# Frontal pole proteome of elderly versus juvenile female rhesus macaques

Frontal pole cortex was sampled from female rhesus macaques aged 23 to 27 years and from juveniles about 3 years old. Proteins were quantified label-free by data-independent acquisition. At 3 years the macaque brain is still maturing, so part of any difference can reflect development and not aging alone.

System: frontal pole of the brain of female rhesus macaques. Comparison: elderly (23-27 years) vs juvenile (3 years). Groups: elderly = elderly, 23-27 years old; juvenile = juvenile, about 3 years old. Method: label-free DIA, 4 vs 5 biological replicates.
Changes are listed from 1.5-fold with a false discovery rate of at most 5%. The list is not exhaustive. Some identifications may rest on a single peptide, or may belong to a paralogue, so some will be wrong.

Of 6071 proteins tested, 9 were higher and 17 lower in “elderly” than in “juvenile”.

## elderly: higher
Id	Name	Fold change	Replicates agreeing	q
MOXD1	DBH-like monooxygenase protein 1	2.6×	4/4	0.03
ACAN	Aggrecan core protein	2.3×	4/4	0.02
ANXA4	Annexin	2.2×	4/4	0.01
PREPL	Prolyl endopeptidase	1.7×	4/4	0.03
MLC1	Membrane protein MLC1	1.7×	4/4	0.04
PADI2	Protein-arginine deiminase	1.6×	4/4	0.01
MPP1	55 kDa erythrocyte membrane protein	1.6×	4/4	0.04
A0A1D5R071		1.5×	4/4	0.04
THTPA	Thiamine-triphosphatase	1.5×	4/4	0.04

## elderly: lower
Id	Protein name	Fold change	Replicates agreeing	q
EGK_04214	RAS protein activator like 1	4×	4/4	0.01
CXADR	CXADR Ig-like cell adhesion molecule	3.3×	4/4	0.004
A0A1D5RGJ9		3.3×	4/4	0.04
PLCD3	Phosphoinositide phospholipase C	2.4×	4/4	0.01
NECTIN1	Nectin-1	2.3×	4/4	0.004
EGK_08824	Phosphoinositide phospholipase C	2×	4/4	0.03
PLPPR4	Phospholipid phosphatase-related protein type 4	2×	4/4	0.04
GRM2	Metabotropic glutamate receptor 2	1.8×	4/4	0.01
ILDR2	Immunoglobulin like domain containing receptor 2	1.8×	4/4	0.02
DCLK1	Serine/threonine-protein kinase DCLK1	1.7×	4/4	0.01
DPYSL5	Dihydropyrimidinase-related protein 5	1.7×	4/4	0.04
PHACTR1	Phosphatase and actin regulator	1.6×	4/4	0.01
F7F8K7		1.6×	4/4	0.01
CACNA2D1	Voltage-dependent calcium channel subunit alpha-2/delta-1	1.6×	4/4	0.02
A0A1D5RG05		1.5×	4/4	0.01
FBXL16	F-box/LRR-repeat protein 16	1.5×	4/4	0.01
RPS13	Small ribosomal subunit protein uS15	1.5×	4/4	0.01

Several proteins that are lower in old animals support neuronal growth and plasticity, including DCLK1, DPYSL5, CXADR and PLPPR4, and these decline as the brain matures. Higher in old animals are aggrecan, a core component of the perineuronal nets that consolidate with age, and the astrocytic protein MLC1.